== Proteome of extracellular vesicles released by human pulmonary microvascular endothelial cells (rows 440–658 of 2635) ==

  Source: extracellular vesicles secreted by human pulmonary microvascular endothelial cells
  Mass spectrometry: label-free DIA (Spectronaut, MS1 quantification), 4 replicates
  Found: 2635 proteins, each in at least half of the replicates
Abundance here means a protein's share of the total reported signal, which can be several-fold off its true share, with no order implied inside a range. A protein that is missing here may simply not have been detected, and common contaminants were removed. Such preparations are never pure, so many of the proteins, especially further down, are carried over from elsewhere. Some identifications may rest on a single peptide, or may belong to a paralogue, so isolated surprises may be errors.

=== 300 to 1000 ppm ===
ANXA4 (Annexin A4): usual location: zymogen granule membrane; CD59 (CD59 glycoprotein): usual location: cell membrane and secreted; DSP (Desmoplakin): usual location: cell junction and desmosome; FAM168A (Protein FAM168A); FBLN2 (Fibulin-2): usual location: secreted and extracellular space; GARS1 (Glycine--tRNA ligase): usual location: cytoplasm and cell projection; HARS1 (Histidine--tRNA ligase, cytoplasmic): usual location: cytoplasm; HSPD1 (60 kDa heat shock protein, mitochondrial): usual location: mitochondrion; PGM1 (Phosphoglucomutase-1): usual location: cytoplasm; PLEC (Plectin): usual location: cytoplasm and cytoskeleton; PPP3CA (Protein phosphatase 3 catalytic subunit alpha): usual location: cytoplasm and cell membrane; RAB14 (Ras-related protein Rab-14): usual location: recycling endosome and early endosome membrane.
RAB2A (Ras-related protein Rab-2A): usual location: endoplasmic reticulum and melanosome; RPS4X (Small ribosomal subunit protein eS4, X isoform): usual location: cytoplasm and nucleus; SEPTIN7 (Septin-7): usual location: cytoplasm and chromosome; SLC3A2 (Amino acid transporter heavy chain SLC3A2): usual location: apical cell membrane and cell membrane; SNRPB/SNRPN (Small nuclear ribonucleoprotein-associated proteins B and B'): usual location: cytoplasm and cytosol; TMEM30A (Cell cycle control protein 50A): usual location: membrane and cell membrane; TPM4 (Tropomyosin alpha-4 chain): usual location: cytoplasm and cytoskeleton; TSPAN3 (Tetraspanin-3): usual location: membrane.

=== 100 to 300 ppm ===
ABAT (4-aminobutyrate aminotransferase, mitochondrial): usual location: mitochondrion; ACO2 (Aconitate hydratase, mitochondrial): usual location: mitochondrion; ACOT7 (Cytosolic acyl coenzyme A thioester hydrolase): usual location: cytoplasm and cytosol; ACTL6A (Actin-like protein 6A): usual location: nucleus; ACTR2 (Actin-related protein 2): usual location: cytoplasm and cytoskeleton; AKR1B1 (Aldo-keto reductase family 1 member B1): usual location: cytoplasm; ALDH5A1 (Succinate-semialdehyde dehydrogenase, mitochondrial): usual location: mitochondrion; ANPEP (Aminopeptidase N): usual location: cell membrane; AP2A2 (AP-2 complex subunit alpha-2): usual location: cell membrane and membrane; ARF4 (ADP-ribosylation factor 4): usual location: Golgi and membrane; ARF6 (ADP-ribosylation factor 6): usual location: cytoplasm and cytosol.
ARHGDIA (Rho GDP-dissociation inhibitor 1): usual location: cytoplasm; ARPC1A (Actin-related protein 2/3 complex subunit 1A): usual location: cytoplasm and cytoskeleton; ARPC3 (Actin-related protein 2/3 complex subunit 3): usual location: cytoplasm and cytoskeleton; ATP1A2 (Sodium/potassium-transporting ATPase subunit alpha-2): usual location: membrane and cell membrane; ATP2B2 (Plasma membrane calcium-transporting ATPase 2): usual location: cell membrane and synapse; ATP5F1A (ATP synthase F(1) complex subunit alpha, mitochondrial): usual location: mitochondrion and cell membrane; B2M (Beta-2-microglobulin): usual location: secreted and cell surface; BCAM (Basal cell adhesion molecule): usual location: cell membrane; CALM1/CALM2/CALM3 (Calmodulin-1): usual location: cytoplasm and cytoskeleton; CALR (Calreticulin): usual location: endoplasmic reticulum and cytoplasm; CAMK2A (Calcium/calmodulin-dependent protein kinase type II subunit alpha): usual location: synapse and postsynaptic density.
CANX (Calnexin): usual location: endoplasmic reticulum and mitochondrion; CAPN2 (Calpain-2 catalytic subunit): usual location: cytoplasm and cell membrane; CAVIN1 (Caveolae-associated protein 1): usual location: membrane and caveola; CBR1 (Carbonyl reductase [NADPH] 1): usual location: cytoplasm; CHMP1A (Charged multivesicular body protein 1a): usual location: cytoplasm and endosome membrane; CLDN11 (Claudin-11): usual location: cell junction and tight junction; CLIC4 (Chloride intracellular channel protein 4): usual location: cytoplasm and cytoskeleton; COL5A2 (Collagen alpha-2(V) chain): usual location: secreted and extracellular space; CORO1C (Coronin-1C): usual location: cell membrane and cell projection; COTL1 (Coactosin-like protein): usual location: cytoplasm and cytoskeleton; CPNE3 (Copine-3): usual location: nucleus and cytoplasm.
CPNE8 (Copine-8); CSNK2A1 (Casein kinase II subunit alpha): usual location: nucleus; CTSD (Cathepsin D): usual location: lysosome and melanosome; CYBRD1 (Plasma membrane ascorbate-dependent reductase CYBRD1): usual location: cell membrane and apical cell membrane; DLST (Dihydrolipoyllysine-residue succinyltransferase component of 2-oxoglutarate dehydrogenase complex, mitochondrial): usual location: mitochondrion and nucleus; DNAH8 (Dynein axonemal heavy chain 8): usual location: cytoplasm and cytoskeleton; DNAJA2 (DnaJ homolog subfamily A member 2): usual location: membrane; DNAJB11 (DnaJ homolog subfamily B member 11): usual location: endoplasmic reticulum; DPP4 (Dipeptidyl peptidase 4): usual location: secreted and cell membrane; DPYSL5 (Dihydropyrimidinase-related protein 5): usual location: cytoplasm; DTD1 (D-aminoacyl-tRNA deacylase 1): usual location: nucleus and cytoplasm.
ECE1 (Endothelin-converting enzyme 1): usual location: cell membrane; EEF1A2 (Elongation factor 1-alpha 2): usual location: endoplasmic reticulum; EIF2S1 (Eukaryotic translation initiation factor 2 subunit 1): usual location: cytoplasm and stress granule; EIF2S3 (Eukaryotic translation initiation factor 2 subunit 3): usual location: cytoplasm and cytosol; EIF3A (Eukaryotic translation initiation factor 3 subunit A): usual location: cytoplasm; EIF3C (Eukaryotic translation initiation factor 3 subunit C): usual location: cytoplasm; EIF5A (Eukaryotic translation initiation factor 5A-1): usual location: cytoplasm and nucleus; EPB41L2 (Band 4.1-like protein 2): usual location: cytoplasm and cytoskeleton; EXT1 (Exostosin-1): usual location: Golgi and endoplasmic reticulum; EZR (Ezrin): usual location: apical cell membrane and cell projection; FABP7 (Fatty acid-binding protein, brain): usual location: cytoplasm.
FBLN1 (Fibulin-1): usual location: secreted and extracellular space; FERMT2 (Fermitin family homolog 2): usual location: cytoplasm and cell cortex; FMOD (Fibromodulin): usual location: secreted and extracellular space; FSTL1 (Follistatin-related protein 1): usual location: secreted; FTH1 (Ferritin heavy chain): usual location: cytoplasm and lysosome; GALC (Galactocerebrosidase): usual location: lysosome; GBP1 (Guanylate-binding protein 1): usual location: cytoplasmic vesicle membrane and Golgi; GDI1 (Rab GDP dissociation inhibitor alpha): usual location: cytoplasm and Golgi; GLO1 (Lactoylglutathione lyase); GMPS (GMP synthase [glutamine-hydrolyzing]): usual location: cytoplasm and cytosol; GNAS (Guanine nucleotide-binding protein G(s) subunit alpha isoforms short): usual location: cell membrane.
GNPDA1 (Glucosamine-6-phosphate deaminase 1): usual location: cytoplasm; GOT1 (Aspartate aminotransferase, cytoplasmic): usual location: cytoplasm; GPRC5A (Retinoic acid-induced protein 3): usual location: cell membrane and cytoplasmic vesicle membrane; GSR (Glutathione reductase, mitochondrial): usual location: mitochondrion and cytoplasm; GSTM3 (Glutathione S-transferase Mu 3): usual location: cytoplasm; H1-4 (Histone H1.4): usual location: nucleus and chromosome; HDAC2 (Histone deacetylase 2): usual location: nucleus and cytoplasm; HEG1 (Protein HEG homolog 1): usual location: cell membrane and cell junction; HNRNPA1 (Heterogeneous nuclear ribonucleoprotein A1): usual location: nucleus and cytoplasm; HNRNPH3 (Heterogeneous nuclear ribonucleoprotein H3): usual location: nucleus; HNRNPK (Heterogeneous nuclear ribonucleoprotein K): usual location: cytoplasm and nucleus.
HSPA5 (Endoplasmic reticulum chaperone BiP): usual location: endoplasmic reticulum and melanosome; HSPE1 (10 kDa heat shock protein, mitochondrial): usual location: mitochondrion; HSPH1 (Heat shock protein 105 kDa): usual location: cytoplasm; HYOU1 (Hypoxia up-regulated protein 1): usual location: endoplasmic reticulum; IDH3G (Isocitrate dehydrogenase [NAD] subunit gamma, mitochondrial): usual location: mitochondrion; IGFBP7 (Insulin-like growth factor-binding protein 7): usual location: secreted; ILF2 (Interleukin enhancer-binding factor 2): usual location: nucleus and nucleolus; ILF3 (Interleukin enhancer-binding factor 3): usual location: nucleus and nucleolus; ITGA4 (Integrin alpha-4): usual location: membrane; JUP (Junction plakoglobin): usual location: cell junction and adherens junction; KLC1 (Kinesin light chain 1): usual location: cell projection and growth cone.
LAS1L (Ribosomal biogenesis protein LAS1L): usual location: nucleus and nucleolus; LRP1 (Prolow-density lipoprotein receptor-related protein 1): usual location: cell membrane and membrane; LYPLA1 (Acyl-protein thioesterase 1): usual location: cytoplasm and cell membrane; MAGOH (Protein mago nashi homolog): usual location: nucleus and cytoplasm; MAPK1 (Mitogen-activated protein kinase 1): usual location: cytoplasm and cytoskeleton; MAT2A (S-adenosylmethionine synthase isoform type-2); MCAM (Cell surface glycoprotein MUC18): usual location: membrane; MDH1 (Malate dehydrogenase, cytoplasmic): usual location: cytoplasm and cytosol; MET (Hepatocyte growth factor receptor): usual location: membrane and secreted; MFNG (Beta-1,3-N-acetylglucosaminyltransferase manic fringe): usual location: Golgi; MYADM (Myeloid-associated differentiation marker): usual location: membrane.
MYOF (Myoferlin): usual location: cell membrane and nucleus; NARS1 (Asparagine--tRNA ligase, cytoplasmic): usual location: cytoplasm; NCDN (Neurochondrin): usual location: cytoplasm and cytosol; NCKAP1 (Nck-associated protein 1): usual location: cell membrane and cell projection; NFASC (Neurofascin): usual location: cell membrane and cell junction; NHERF1 (Na(+)/H(+) exchange regulatory cofactor NHE-RF1): usual location: cytoplasm and apical cell membrane; NHLRC2 (NHL repeat-containing protein 2): usual location: cytoplasm and cytosol; NIBAN2 (Protein Niban 2): usual location: cytoplasm and cytosol; NSF (Vesicle-fusing ATPase): usual location: cytoplasm; OLA1 (Obg-like ATPase 1): usual location: cytoplasm and nucleus; OTUB1 (Ubiquitin thioesterase OTUB1): usual location: cytoplasm.
PA2G4 (Proliferation-associated protein 2G4): usual location: cytoplasm and nucleus; PABPC1 (Polyadenylate-binding protein 1): usual location: cytoplasm and stress granule; PACSIN2 (Protein kinase C and casein kinase substrate in neurons protein 2): usual location: cytoplasm and cytoskeleton; PAICS (Bifunctional phosphoribosylaminoimidazole carboxylase/phosphoribosylaminoimidazole succinocarboxamide synthetase); PCBP2 (Poly(rC)-binding protein 2): usual location: nucleus and cytoplasm; PDIA3 (Protein disulfide-isomerase A3): usual location: endoplasmic reticulum and melanosome; PEBP1 (Phosphatidylethanolamine-binding protein 1): usual location: cytoplasm; PFKL (ATP-dependent 6-phosphofructokinase, liver type): usual location: cytoplasm; PGAM1 (Phosphoglycerate mutase 1); PGRMC1 (Membrane-associated progesterone receptor component 1): usual location: microsome membrane and smooth endoplasmic reticulum membrane; PGRMC2 (Membrane-associated progesterone receptor component 2): usual location: membrane and nucleus.
PHYHIPL (Phytanoyl-CoA hydroxylase-interacting protein-like); PLOD2 (Procollagen-lysine,2-oxoglutarate 5-dioxygenase 2): usual location: rough endoplasmic reticulum membrane; PLXNB2 (Plexin-B2): usual location: cell membrane; PPIE (Peptidyl-prolyl cis-trans isomerase E): usual location: nucleus; PPP2CA (Serine/threonine-protein phosphatase 2A catalytic subunit alpha isoform): usual location: cytoplasm and nucleus; PRDX2 (Peroxiredoxin-2): usual location: cytoplasm; PRDX4 (Peroxiredoxin-4): usual location: cytoplasm and endoplasmic reticulum; PRKACA (cAMP-dependent protein kinase catalytic subunit alpha): usual location: cytoplasm and cell membrane; PRMT5 (Protein arginine N-methyltransferase 5): usual location: cytoplasm and nucleus; PROS1 (Vitamin K-dependent protein S): usual location: secreted; PRPF40A (Pre-mRNA-processing factor 40 homolog A): usual location: nucleus.
PRPS1 (Ribose-phosphate pyrophosphokinase 1); PSAT1 (Phosphoserine aminotransferase); PSMA6 (Proteasome subunit alpha type-6): usual location: cytoplasm and nucleus; PSMB1 (Proteasome subunit beta type-1): usual location: cytoplasm and nucleus; PSMB3 (Proteasome subunit beta type-3): usual location: cytoplasm and nucleus; PSMB4 (Proteasome subunit beta type-4): usual location: cytoplasm and nucleus; PSMB6 (Proteasome subunit beta type-6): usual location: cytoplasm and nucleus; PSMB7 (Proteasome subunit beta type-7): usual location: cytoplasm and nucleus; PSMC2 (26S proteasome regulatory subunit 7): usual location: cytoplasm; PSMD11 (26S proteasome non-ATPase regulatory subunit 11): usual location: nucleus and cytoplasm; PSMD14 (26S proteasome non-ATPase regulatory subunit 14).
PSMD2 (26S proteasome non-ATPase regulatory subunit 2); PSMD5 (26S proteasome non-ATPase regulatory subunit 5); PSME3 (Proteasome activator complex subunit 3): usual location: nucleus and cytoplasm; PTK7 (Inactive tyrosine-protein kinase 7): usual location: membrane and cell junction; PTTG1IP (Pituitary tumor-transforming gene 1 protein-interacting protein): usual location: membrane and cytoplasm; RALA (Ras-related protein Ral-A): usual location: cell membrane and cleavage furrow; RPL12 (Large ribosomal subunit protein uL11): usual location: cytoplasm; RPL13 (Large ribosomal subunit protein eL13): usual location: cytoplasm; RPL22 (Large ribosomal subunit protein eL22): usual location: cytoplasm; RPL24 (Large ribosomal subunit protein eL24): usual location: cytoplasm; RPL27 (Large ribosomal subunit protein eL27): usual location: cytoplasm and cytosol.
RPL3 (Large ribosomal subunit protein uL3): usual location: nucleus and nucleolus; RPL36 (Large ribosomal subunit protein eL36): usual location: cytoplasm and cytosol; RPL6 (Large ribosomal subunit protein eL6): usual location: cytoplasm and cytosol; RPL7 (Large ribosomal subunit protein uL30): usual location: cytoplasm; RPS11 (Small ribosomal subunit protein uS17): usual location: cytoplasm and nucleus; RPS13 (Small ribosomal subunit protein uS15): usual location: cytoplasm and nucleus; RPS15A (Small ribosomal subunit protein uS8): usual location: cytoplasm and nucleus; RPS25 (Small ribosomal subunit protein eS25): usual location: cytoplasm; RPS8 (Small ribosomal subunit protein eS8): usual location: cytoplasm and membrane; S100A11 (Protein S100-A11): usual location: cytoplasm and nucleus; S100A9 (Protein S100-A9): usual location: secreted and cytoplasm.
SARS1 (Serine--tRNA ligase, cytoplasmic): usual location: cytoplasm and nucleus; SCARB2 (Lysosome membrane protein 2): usual location: lysosome; SDCBP2 (Syntenin-2): usual location: cytoplasm and nucleus; SEPTIN9 (Septin-9): usual location: cytoplasm and cytoskeleton; SERINC5 (Serine incorporator 5): usual location: cell membrane and cytoplasm; SERPINA10 (Protein Z-dependent protease inhibitor): usual location: secreted; SHISA5 (Protein shisa-5): usual location: endoplasmic reticulum and nucleus; SIRT2 (NAD-dependent protein deacetylase sirtuin-2): usual location: nucleus and cytoplasm; SLC1A2 (Excitatory amino acid transporter 2): usual location: cell membrane; SLC7A5 (Large neutral amino acids transporter small subunit 1): usual location: apical cell membrane and cell membrane; SMOC1 (SPARC-related modular calcium-binding protein 1): usual location: secreted and extracellular space.
SNAP91 (Clathrin coat assembly protein AP180): usual location: cell membrane and membrane; SRPX (Sushi repeat-containing protein SRPX): usual location: cell surface; STC2 (Stanniocalcin-2): usual location: secreted; STIP1 (Stress-induced-phosphoprotein 1): usual location: cytoplasm and nucleus; STX4 (Syntaxin-4): usual location: cell membrane and cell projection; SYNCRIP (Heterogeneous nuclear ribonucleoprotein Q): usual location: cytoplasm and microsome; SYPL1 (Synaptophysin-like protein 1): usual location: cytoplasmic vesicle membrane and melanosome; TFG (Protein TFG): usual location: endoplasmic reticulum; THBS4 (Thrombospondin-4): usual location: endoplasmic reticulum and sarcoplasmic reticulum; TPM2 (Tropomyosin beta chain): usual location: cytoplasm and cytoskeleton; TSPAN5 (Tetraspanin-5): usual location: cell membrane.
TUBB4A (Tubulin beta-4A chain): usual location: cytoplasm and cytoskeleton; UBA1 (Ubiquitin-like modifier-activating enzyme 1): usual location: cytoplasm and mitochondrion; UBE2M (NEDD8-conjugating enzyme Ubc12); UGP2 (UTP--glucose-1-phosphate uridylyltransferase): usual location: cytoplasm; VAT1 (Synaptic vesicle membrane protein VAT-1 homolog): usual location: cytoplasm and mitochondrion; VPS25 (Vacuolar protein-sorting-associated protein 25): usual location: cytoplasm and endosome membrane; VPS28 (Vacuolar protein sorting-associated protein 28 homolog): usual location: cell membrane and late endosome membrane; VPS29 (Vacuolar protein sorting-associated protein 29): usual location: cytoplasm and membrane; VPS4A (Vacuolar protein sorting-associated protein 4A): usual location: late endosome membrane and midbody; YARS1 (Tyrosine--tRNA ligase, cytoplasmic): usual location: cytoplasm and nucleus; YBX1 (Y-box-binding protein 1): usual location: cytoplasm and nucleus.
YKT6 (Synaptobrevin homolog YKT6): usual location: cytoplasm and cytosol.